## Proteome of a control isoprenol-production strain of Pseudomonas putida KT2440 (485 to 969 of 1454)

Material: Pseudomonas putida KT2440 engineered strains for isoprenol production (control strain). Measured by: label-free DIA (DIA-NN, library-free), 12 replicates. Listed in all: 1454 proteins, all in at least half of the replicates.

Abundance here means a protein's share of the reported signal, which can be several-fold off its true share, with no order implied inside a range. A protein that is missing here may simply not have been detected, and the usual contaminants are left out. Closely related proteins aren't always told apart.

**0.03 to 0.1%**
argB (Acetylglutamate kinase); bamD (Outer membrane protein assembly factor BamD); fleQ (Transcriptional regulator FleQ); fliY (Periplasmic cystine-binding protein); gcvP1 (Glycine dehydrogenase (decarboxylating) 1); hisH (Imidazole glycerol phosphate synthase subunit HisH); hldE (Bifunctional protein HldE); ihfA (Integration host factor subunit alpha); nspC (Carboxynorspermidine/carboxyspermidine decarboxylase); PP_0168 (Surface adhesion protein); PP_1518 (DUF4197 domain-containing protein).
PP_2233 (Hydrolase, isochorismatase family); PP_2663 (GfdT protein); PP_2907 (DNA-binding response regulator); PP_3383 (Gluconate 2-dehydrogenase flavoprotein subunit); PP_4517 (YecA family protein); PP_4944 (Carbamoyltransferase); rpoN (RNA polymerase sigma-54 factor); ssb (Single-stranded DNA-binding protein); tal (Transaldolase); ychF (Ribosome-binding ATPase YchF).

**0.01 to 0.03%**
acsA2 (Acetyl-coenzyme A synthetase 2); agmR (Glycerol metabolism activator); alaA (alanine transaminase); algQ (Transcriptional regulatory protein AlgQ); amgK (N-acetylmuramate/N-acetylglucosamine kinase); amn (AMP nucleosidase); amtB (Ammonium transporter); apeB (Probable M18 family aminopeptidase 2); apt (Adenine phosphoribosyltransferase); argA (Amino-acid acetyltransferase); argF (Ornithine carbamoyltransferase); argJ (Arginine biosynthesis bifunctional protein ArgJ); aroE (Shikimate dehydrogenase (NADP(+))); aroF-I (Phospho-2-dehydro-3-deoxyheptonate aldolase); aroH (Phospho-2-dehydro-3-deoxyheptonate aldolase); astA-I (Arginine N-succinyltransferase, subunit beta); astD (N-succinylglutamate 5-semialdehyde dehydrogenase); bamE (Outer membrane protein assembly factor BamE); betA (Oxygen-dependent choline dehydrogenase); bktB (Beta-ketothiolase BktB); cbcX (Choline / betaine / carnitine ABC transporter-substrate binding protein); cbpA (Curved DNA-binding protein); ccmG (Holocytochrome c synthetase subunit); ccoN-II (cytochrome-c oxidase); ccoP-II (Cbb3-type cytochrome c oxidase subunit); cheA (Chemotaxis protein CheA); chrR (Quinone reductase); clpV (Protein ClpV1).
cmpX (Small-conductance mechanosensitive channel); cobW (Protein CobW); codA (Cytosine deaminase / isoguanine deaminase); corC (Magnesium and cobalt efflux protein CorC); cpsG (phosphomannomutase); cspD (Cold shock-like protein CspD); csrA (Translational regulator CsrA); cycH (Cytochrome c-type biogenesis protein); cysA (Sulfate/thiosulfate import ATP-binding protein CysA); cysD (Sulfate adenylyltransferase subunit 2); cysG (Siroheme synthase); cysH (Adenosine 5'-phosphosulfate reductase); dbpA (ATP-dependent RNA helicase, specific for 23S rRNA); ddlB (D-alanine--D-alanine ligase B); dedD (Cell division protein); def1 (Peptide deformylase 1); dfp (Coenzyme A biosynthesis bifunctional protein CoaBC); dnaA (Chromosomal replication initiator protein DnaA); dnaEA (DNA polymerase III subunit alpha); dppA-III (Dipeptide ABC transporter-periplasmic binding protein); dppA-IV (Periplasmic dipeptide transport protein); dsbA (Thiol:disulfide interchange protein); dxr (1-deoxy-D-xylulose 5-phosphate reductoisomerase); dxs (1-deoxy-D-xylulose-5-phosphate synthase); engB (Probable GTP-binding protein EngB); era (GTPase Era); eutC (Ethanolamine ammonia-lyase small subunit); fabD (Malonyl CoA-acyl carrier protein transacylase).
fabZ (3-hydroxyacyl-[acyl-carrier-protein] dehydratase FabZ); fadA (3-ketoacyl-CoA thiolase); fadD-I (Long-chain-fatty-acid--CoA ligase); fbp (Fructose-1,6-bisphosphatase class 1); ffh (Signal recognition particle protein); fklB-II (Peptidyl-prolyl cis-trans isomerase); flgL (Flagellar hook-associated protein FlgL); fliN (Flagellar motor switch protein FliN); fnrA (DNA-binding transcriptional dual regulator); folD2 (Bifunctional protein FolD 2); folE1 (GTP cyclohydrolase 1 1); folP (Dihydropteroate synthase); fpr-II (Flavodoxin/ferredoxin--NADP reductase); fruK (Phosphofructokinase); ftsH (ATP-dependent zinc metalloprotease FtsH); ftsK (DNA translocase FtsK); fumC (Fumarate hydratase class II); galU (UTP--glucose-1-phosphate uridylyltransferase); gcd (Quinoprotein glucose dehydrogenase); gcvT-I (aminomethyltransferase); ghrB (2-ketoaldonate reductase / hydroxypyruvate/glyoxylate reductase); glk (Glucokinase); glmS (Glutamine--fructose-6-phosphate aminotransferase [isomerizing]); glnE (Bifunctional glutamine synthetase adenylyltransferase/adenylyl-removing enzyme); glnL (Sensory histidine kinase/phosphatase NtrB); gloA (Lactoylglutathione lyase); glpK (Glycerol kinase); gltR-II (DNA-binding response regulator).
gor (Glutathione reductase); gpsA (Glycerol-3-phosphate dehydrogenase [NAD(P)+]); gshA (Glutamate--cysteine ligase); gshB (Glutathione synthetase); gtsC (Mannose/glucose ABC transporter, permease protein); hemB (Delta-aminolevulinic acid dehydratase); hemC (Porphobilinogen deaminase); hemE (Uroporphyrinogen decarboxylase); hemF (Oxygen-dependent coproporphyrinogen-III oxidase); hemL (Glutamate-1-semialdehyde 2,1-aminomutase); hflX (GTPase HflX); hisB (Imidazoleglycerol-phosphate dehydratase); hmgA (Homogentisate 1,2-dioxygenase); hsdM (site-specific DNA-methyltransferase (adenine-specific)); hsdR (Type I restriction enzyme EcoAI R protein); ilvA-II (L-threonine dehydratase); iscU (Iron-sulfur cluster assembly scaffold protein IscU); ispA (Farnesyl diphosphate synthase); ispB (Octaprenyl diphosphate synthase); ispH (4-hydroxy-3-methylbut-2-enyl diphosphate reductase); kauB (4-guanidinobutyraldehyde dehydrogenase); kdsB (3-deoxy-manno-octulosonate cytidylyltransferase); lepB (Signal peptidase I); ligA (DNA ligase); lipA (Lipoyl synthase); lipB (Octanoyltransferase); lnt (Apolipoprotein N-acyltransferase); lpd (Dihydrolipoyl dehydrogenase).
lptA (Lipopolysaccharide export system protein LptA); lptB (Lipopolysaccharide export system ATP-binding protein LptB); lpxA (Acyl-[acyl-carrier-protein]--UDP-N-acetylglucosamine O-acyltransferase); lysA-II (Diaminopimelate decarboxylase); mcpG (Methyl-accepting chemotaxis protein McpG); mcpQ (Methyl-accepting chemotaxis protein McpQ); metQ (Methionine ABC transporter, periplasmic binding protein); metR-I (HTH-type transcriptional regulator MetR); mfd (Transcription-repair-coupling factor); minE (Cell division topological specificity factor); mlaD (Phospholipid ABC transporter binding protein); mmsA-I (methylmalonate-semialdehyde dehydrogenase (CoA acylating)); moaB-I (Molybdenum cofactor biosynthesis protein B); moeB (Molybdopterin-synthase adenylyltransferase); mpl (UDP-N-acetylmuramate--L-alanyl-gamma-D-glutamyl-meso-2,6-diaminoheptandioate ligase); mrcA (Penicillin-binding protein 1A); msrC (Free methionine-(R)-sulfoxide reductase); mucB (Sigma factor AlgU regulatory protein MucB); murC (UDP-N-acetylmuramate--L-alanine ligase); murD (UDP-N-acetylmuramoylalanine--D-glutamate ligase); murE (UDP-N-acetylmuramoyl-L-alanyl-D-glutamate--2,6-diaminopimelate ligase); nadC (nicotinate-nucleotide diphosphorylase (carboxylating)); nrdB (Ribonucleoside-diphosphate reductase subunit beta); nudF (ADP-ribose pyrophosphatase); nuoB (NADH-quinone oxidoreductase subunit B); nuoH (NADH-quinone oxidoreductase subunit H); nuoI (NADH-quinone oxidoreductase subunit I); opgG (Glucans biosynthesis protein G).
oxyR (Hydrogen peroxide-inducible genes activator); pabA (Aminodeoxychorismate synthase / para-aminobenzoate synthase multi-enzyme complex); parB (Probable chromosome-partitioning protein ParB); parC (DNA topoisomerase 4 subunit A); pbpG (Periplasmic murein D-alanyl-D-alanine endopeptidase); pcnB (Poly(A) polymerase I); pdxB (Erythronate-4-phosphate dehydrogenase); pdxJ (Pyridoxine 5'-phosphate synthase); petA (Ubiquinol-cytochrome c reductase iron-sulfur subunit); petB (Cytochrome b); petC (Ubiquinol--cytochrome c reductase, cytochrome c1); phoQ (histidine kinase); pncB (Nicotinate phosphoribosyltransferase); ppc (Phosphoenolpyruvate carboxylase); ppiA (Peptidyl-prolyl cis-trans isomerase); ppkB (ADP/GDP-polyphosphate phosphotransferase); ppx (Exopolyphosphatase); PP_0018 (TIGR04255 family protein); PP_0088 (Alkanal monooxygenase); PP_0111 (Electron transport protein SCO1/SenC); PP_0116 (Lipoprotein); PP_0139 (Lipoprotein); PP_0182 (Uncharacterized protein); PP_0183 (Glutathione S-transferase); PP_0235 (Peroxidase); PP_0287 (AsmA domain-containing protein); PP_0347 (Serine/threonine protein kinase); PP_0354 (CBS domain protein).
PP_0370 (Acyl-CoA dehydrogenase family protein); PP_0375 (Prolyl oligopeptidase family protein); PP_0500 (dTDP-4-dehydrorhamnose reductase); PP_0501 (NAD-dependent epimerase/dehydratase family protein); PP_0512 (Lipoprotein); PP_0584 (Methyl-accepting chemotaxis transducer); PP_0591 (Adenine deaminase); PP_0592 (Oxidoreductase, short chain dehydrogenase/reductase family); PP_0657 (Amino acid ABC transporter, periplasmic amino acid-binding protein); PP_0658 (Homocysteine S-methyltransferase family protein); PP_0725 (Conserved hypothetical TPR repeat protein); PP_0750 (Aminopeptidase); PP_0766 (DUF1329 domain-containing protein); PP_0768 (Response regulator/TPR domain protein); PP_0777 (Glutathione peroxidase); PP_0855 (Ancillary SecYEG translocon subunit); PP_0909 (Imelysin-like domain-containing protein); PP_0925 (Acyl-CoA dehydrogenase); PP_0949 (Nucleotide-binding protein PP_0949); PP_0982 (Lipopolysaccharide export system permease protein LptF); PP_1111 (Synthetase); PP_1113 (cysteine synthase); PP_1236 (Glycine cleavage system transcriptional repressor); PP_1274 (Oxidoreductase, short-chain dehydrogenase/reductase family); PP_1309 (Z-ring associated protein G); PP_1322 (Lipoprotein); PP_1347 (Glutathione S-transferase family protein); PP_1348 (8-oxo-dGTP diphosphatase).
PP_1352 (Nucleotide-binding protein PP_1352); PP_1423 (Aminomethyltransferase folate-binding domain-containing protein); PP_1646 (Thioredoxin); PP_1666 (DUF2066 domain-containing protein); PP_1720 (Alcohol dehydrogenase, zinc-containing); PP_1726 (ABC transporter, periplasmic binding protein); PP_1752 (Polyphosphate kinase-2-related domain-containing protein); PP_1756 (DUF2059 domain-containing protein); PP_1789 (Hydrolase, haloacid dehalogenase-like family); PP_1791 (Homocitrate synthase); PP_1826 (Hydrolase, isochorismatase family); PP_1845 (Enoyl-CoA hydratase/isomerase family protein); PP_1908 (Peptidase); PP_1910 (Large ribosomal RNA subunit accumulation protein YceD); PP_1987 (Methlytransferase, UbiE/COQ5 family); PP_2006 (TULIP family P47-like protein); PP_2052 (Bifunctional enzyme: sugar-phosphatase/mannitol-1-phosphate 5-dehydrogenase); PP_2059 (UPF0337 protein PP_2059); PP_2099 (DUF469 domain-containing protein); PP_2105 (DUF883 domain-containing protein); PP_2129 (MOSC domain-containing protein); PP_2144 (Transcriptional regulator, TetR family); PP_2161 (Chromosome partitioning protein ParA); PP_2189 (DUF883 domain-containing protein); PP_2215 (Acetyl-CoA acetyltransferase); PP_2217 (Enoyl-CoA hydratase); PP_2277 (Uncharacterized protein); PP_2292 (Apea-like HEPN domain-containing protein).
PP_2307 (CHAD domain-containing protein); PP_2320 (L,D-TPase catalytic domain-containing protein); PP_2331 (Inactive transglutaminase fused to 7 transmembrane helices); PP_2361 (Chaperone protein); PP_2396 (DUF4174 domain-containing protein); PP_2648 (Universal stress protein family); PP_2664 (histidine kinase); PP_2673 (Pentapeptide repeat family protein); PP_2678 (Hydrolase); PP_2685 (Peptidase); PP_2687 (DUF403 domain-containing protein); PP_2793 (Acyl-CoA dehydrogenase family protein); PP_2867 (Pyridine nucleotide-disulphide oxidoreductase family protein); PP_3019 (Carbon-nitrogen hydrolase family protein); PP_3316 (Chaperone-associated ATPase); PP_3382 (Gluconate 2-dehydrogenase cytochrome c subunit); PP_3384 (Gluconate 2-dehydrogenase gamma subunit); PP_3431 (D-lactate dehydratase); PP_3492 (Short-chain acyl-CoA dehydrogenase); PP_3496 (Endoribonuclease L-PSP); PP_3611 (Uncharacterized protein); PP_3649 (Transcriptional regulator, GntR family); PP_3680 (OLD protein-like TOPRIM domain-containing protein); PP_3742 (Glutathione S-transferase family protein); PP_3768 (Shikimate 5-dehydrogenase); PP_3834 (non-specific serine/threonine protein kinase); PP_3901 (DUF1654 domain-containing protein); PP_3909 (Uncharacterized protein).
PP_4104 (Glutathione S-transferase family protein); PP_4198 (OmpA family protein); PP_4200 (Solute-binding protein family 3/N-terminal domain-containing protein); PP_4260 (FixH family protein); PP_4283 (Transcriptional regulator, GntR family); PP_4342 (Flagellar synthesis regulator, putative ATPase); PP_4379 (Beta-ketoacyl-acyl-carrier-protein synthase I); PP_4448 (Helicase HerA central domain-containing protein); PP_4476 (Topoisomerase II); PP_4506 (Putative NAD(P)H nitroreductase); PP_4515 (Transcriptional regulator, MarR family); PP_4570 (Aspartyl/asparaginy/proline hydroxylase domain-containing protein); PP_4573 (ATPase, AAA family); PP_4588 (Oxidoreductase (Nitroreductase family)); PP_4633 (SMc04008-like domain-containing protein); PP_4682 (Uncharacterized protein); PP_4696 (Nitrogen regulation protein NR(I)); PP_4704 (DUF748 domain-containing protein); PP_4770 (DUF2076 domain-containing protein); PP_4776 (AsnC family transcriptional regulator); PP_4802 (UPF0250 protein PP_4802); PP_4870 (Azurin); PP_4881 (Iron ABC transporter, periplasmic iron-binding protein); PP_4888 (Methyl-accepting chemotaxis transducer); PP_4911 (ABC-type transport auxiliary lipoprotein component domain-containing protein); PP_4931 (FAD dependent oxidoreductase domain-containing protein); PP_4937 (Toluene tolerance protein); PP_4950 (Metalloprotease TldD/E C-terminal domain-containing protein).
PP_4975 (Long-chain acyl-CoA thioester hydrolase family protein); PP_5024 (Amino acid ABC transporter, periplasmic amino acid-binding protein); PP_5055 (Sulfurtransferase); PP_5077 (SPOR domain-containing protein); PP_5112 (Processin peptidase); PP_5156 (DUF4399 domain-containing protein); PP_5201 (UPF0149 protein PP_5201); PP_5292 (Catabolite repression control protein); PP_5295 (YicC family protein); PP_5304 (Lipoprotein); PP_5311 (Signal transduction protein); PP_5324 (Response regulator); PP_5353 (Tim44-like domain-containing protein); PP_5395 (N(4)-bis(aminopropyl)spermidine synthase C-terminal domain-containing protein); PP_5458 (Secreted protein); PP_5661 (Lipoprotein); PP_5700 (Ribosomal subunit interface protein); PP_5703 (Type 3 effector HopPmaJ); pqqD1 (PqqA binding protein 1); pqqE (PqqA peptide cyclase); prfB (Peptide chain release factor 2); prmB (Ribosomal protein uL3 glutamine methyltransferase); proB (Glutamate 5-kinase); prpF (Aconitate isomerase); ptxB (Phosphonate transport system-binding protein); ptxS (HTH-type transcriptional regulator PtxS); purE (N5-carboxyaminoimidazole ribonucleotide mutase); purK (N5-carboxyaminoimidazole ribonucleotide synthase).
purU-II (Formyltetrahydrofolate deformylase); puuD (Uricase/urate oxidase); pyrF (Orotidine 5'-phosphate decarboxylase); rbfA (Ribosome-binding factor A); rbsB (Ribose ABC transporter, periplasmic ribose-binding subunit); rhdA (Sulfurtransferase); rhlE-I (ATP-dependent RNA helicase); ribAB-I (3,4-dihydroxy-2-butanone 4-phosphate synthase); rimO (Ribosomal protein uS12 methylthiotransferase RimO); rlmB (23S rRNA (guanosine-2'-O-)-methyltransferase RlmB); rlmL (Ribosomal RNA large subunit methyltransferase K/L); rluB (Pseudouridine synthase); rluC (Pseudouridine synthase); rluD (Pseudouridine synthase); rmd (Oxidoreductase Rmd); rmf (Ribosome modulation factor); rng (Endoribonuclease G (RNAse G)); rpe (Ribulose-phosphate 3-epimerase); rpiA (Ribose-5-phosphate isomerase A); rpoZ (DNA-directed RNA polymerase subunit omega); rsmG (Ribosomal RNA small subunit methyltransferase G); rsmI (Ribosomal RNA small subunit methyltransferase I); sad-I (NAD+-dependent succinate semialdehyde dehydrogenase); sbcC (Exonuclease SbcC); sdhC (Succinate dehydrogenase cytochrome b556 subunit); secF (Protein-export membrane protein SecF); secG (Protein-export membrane protein SecG); sohB (Inner membrane peptidase).
speA (Biosynthetic arginine decarboxylase); spuF (Spermidine/putrescine import ATP-binding protein PotA); spuI (Glutamylpolyamine synthetase); tas (NAD(P)-linked reductase); thiD (Phosphomethylpyrimidine kinase); thiG (Thiazole synthase); thrB (Homoserine kinase); tldD (Protease involved in Microcin B17 maturation and in sensitivity to the DNA gyrase inhibitor LetD); tolQ (Tol-Pal system protein TolQ); topA (DNA topoisomerase 1); tpiA (Triosephosphate isomerase); trkA (Trk system potassium uptake protein TrkA); trmA (tRNA/tmRNA (uracil-C(5))-methyltransferase); trmB (tRNA (guanine-N(7)-)-methyltransferase); trpD (Anthranilate phosphoribosyltransferase); trx (Thioredoxin); trxB (Thioredoxin reductase); tsaD (tRNA N6-adenosine threonylcarbamoyltransferase); tsaE (tRNA threonylcarbamoyladenosine biosynthesis protein TsaE); ttgA (Probable efflux pump periplasmic linker TtgA); ugpQ (Glycerophosphoryl diester phosphodiesterase); upp (Uracil phosphoribosyltransferase); ureG (Urease accessory protein UreG); urtE (Urea ABC transporter, ATP-binding protein); uvrA (UvrABC system protein A); uvrB (UvrABC system protein B); uvrD (DNA 3'-5' helicase); vacJ (VacJ lipoprotein).
xdhB (Xanthine dehydrogenase subunit XdhB); xpt (Xanthine phosphoribosyltransferase); yadG (ABC transporter-ATP binding subunit); ybeZ (PhoH-like protein); ybgI (Metal-binding hydrolase-oxidase enzyme); ybiT (ATP-binding component of a transport system); ycaO (Cofactor of beta-methylthiolation of ribosomal protein S12); yciK (Oxidoreductase); yciO (Maturation enzyme); ydfG (3-hydroxy acid dehydrogenase, NADP-dependent / malonic semialdehyde reductase); ydiJ (D-2-hydroxyglutarate dehydrogenase); yghU (GSH-dependent disulfide bond oxidoreductase); ygiF (Thiamine triphosphatase); yhdX (Amino acid ABC transporter-permease subunit); yhdZ (Amino acid ABC transporter-ATP-binding subunit); yhiI (Translation-related protein); yjdM (Alkylphosphonate utilization protein); yjiY (Transporter); zapE (Cell division protein ZapE); zinU (P-loop guanosine triphosphatase-dependent zinc chaperone).

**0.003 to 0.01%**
betB (Betaine aldehyde dehydrogenase); bioD (ATP-dependent dethiobiotin synthetase BioD); bkdB (Dihydrolipoamide acetyltransferase component of pyruvate dehydrogenase complex); ccoO-II (Cytochrome c oxidase subunit, cbb3-type); cheR2 (Chemotaxis protein methyltransferase Cher2); cysQ (3'(2'),5'-bisphosphate nucleotidase CysQ); dadA2 (D-amino acid dehydrogenase 2); davA (5-aminopentanamidase); dcd (dCTP deaminase); fabF (3-oxoacyl-[acyl-carrier-protein] synthase 2); fkpB (Peptidyl-prolyl cis-trans isomerase); flgK (Flagellar hook-associated protein 1); glpE (Thiosulfate sulfurtransferase GlpE); gltK (Glutamate / aspartate ABC transporter-permease subunit); had ((S)-2-haloacid dehalogenase); hexR (HTH-type transcriptional regulator HexR); hisI (Phosphoribosyl-AMP cyclohydrolase); iscX (Donor of Fe2+ and regulator of cysteine desulfurase activity); livF-I (High-affinity branched-chain amino acid transport ATP-binding protein); lptC (Lipopolysaccharide export system protein LptC); metN1 (Methionine import ATP-binding protein MetN 1); metXS (Homoserine O-succinyltransferase); msrA (Peptide methionine sulfoxide reductase MsrA); mupP (N-acetylmuramic acid 6-phosphate phosphatase).
murF (UDP-N-acetylmuramoyl-tripeptide--D-alanyl-D-alanine ligase); opgH (Glucans biosynthesis glucosyltransferase H); oprG (Outer membrane protein OprG); parE (DNA topoisomerase 4 subunit B); pcaB (3-carboxy-cis,cis-muconate cycloisomerase); phnE (Phosphonate ABC transporter, permease protein); pilH (Protein PilH); pitB (Phosphate transporter); pntB (NAD(P) transhydrogenase subunit beta); ppnP (Pyrimidine/purine nucleoside phosphorylase); PP_0166 (Membrane fusion protein (MFP) family protein); PP_0346 (Heptose kinase WapQ); PP_0550 (NAD(P)-binding domain-containing protein); PP_0769 (Sensor histidine kinase); PP_0772 (Metallo-beta-lactamase family protein); PP_1057 (Transcriptional regulator, PadR family); PP_1060 (Glutamate synthase, large subunit); PP_1134 (FAD-dependent protein C-terminal domain-containing protein); PP_1230 (DUF945 domain-containing protein); PP_1476 (YaeQ family protein); PP_1488 (Methyl-accepting chemotaxis transducer); PP_1499 (Flavohemoglobin expression-modulating QEGLA motif protein); PP_1663 (Dehydrogenase); PP_1838 (Sulfatase N-terminal domain-containing protein).
PP_2093 (NasT); PP_2132 (Universal stress protein); PP_2257 (Aerotaxis receptor); PP_2305 (PNPLA domain-containing protein); PP_2364 (Peptidase M14 carboxypeptidase A domain-containing protein); PP_2380 (Transporter); PP_2418 (Cobalamin ABC transporter, periplasmic); PP_2424 (RNA 2',3'-cyclic phosphodiesterase); PP_2668 (ABC efflux transporter, ATP-binding protein); PP_2792 (DUF6285 domain-containing protein); PP_2932 (Amidase family protein); PP_3127 (Exopolysaccharide transport protein); PP_3128 (Exopolysaccharide biosynthesis/transport protein); PP_3139 (Glycosyl transferase, group 1 family protein); PP_3248 (Dyp-type peroxidase family protein); PP_4319 (Lipoprotein); PP_4554 (Activator of Hsp90 ATPase homologue 1-like C-terminal domain-containing protein); PP_4642 (Cyclic diguanosine monophosphate-binding protein); PP_4760 (Alcohol dehydrogenase, zinc-containing); PP_4819 (Zinc finger/thioredoxin putative domain-containing protein); PP_4981 (UPF0312 protein PP_4981); PP_5090 (Cell division protein); PP_5100 (dITP/XTP pyrophosphatase); PP_5114 (Ribosomal RNA small subunit methyltransferase D).
PP_5550 (DUF4325 domain-containing protein); PP_5576 (Uncharacterized protein); pta (Phosphate acetyltransferase); pucL (2-oxo-4-hydroxy-4-carboxy-5-ureidoimidazoline decarboxylase); regA (Photosynthetic apparatus regulatory protein RegA); spuC-II (Polyamine:pyruvate transaminase); sspA (Stringent starvation protein A); yhfA (OsmC family protein).